TCDM_04160 Mitochondrial RNA binding complex 1 subunit, Trypanosoma cruzi

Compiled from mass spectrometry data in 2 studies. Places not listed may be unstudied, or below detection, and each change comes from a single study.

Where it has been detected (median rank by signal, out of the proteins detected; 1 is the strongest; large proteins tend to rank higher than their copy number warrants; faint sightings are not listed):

• cultured cells; no. 1400 of 3400 (2 studies)
• cultured cells (Trypanosoma cruzi with Rattus norvegicus); no. 1800 of 3100 (1 study)

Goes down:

• metacyclic trypomastigotes vs epimastigotes [Trypanosoma cruzi Sylvio X10 metacyclic trypomastigotes purified from culture vs Trypanosoma cruzi Sylvio X10 epimastigotes from axenic culture]: 2.1× (n=4)
• amastigotes vs epimastigotes [Trypanosoma cruzi Sylvio X10 amastigotes purified from infected H9-C2 cardiomyocyte cultures vs Trypanosoma cruzi Sylvio X10 epimastigotes from axenic culture]: 1.6× (n=4)
• cell-derived trypomastigotes vs epimastigotes [Trypanosoma cruzi Sylvio X10 cell culture-derived trypomastigotes from infected H9-C2 cardiomyocyte cultures vs Trypanosoma cruzi Sylvio X10 epimastigotes from axenic culture]: 1.6× (n=4)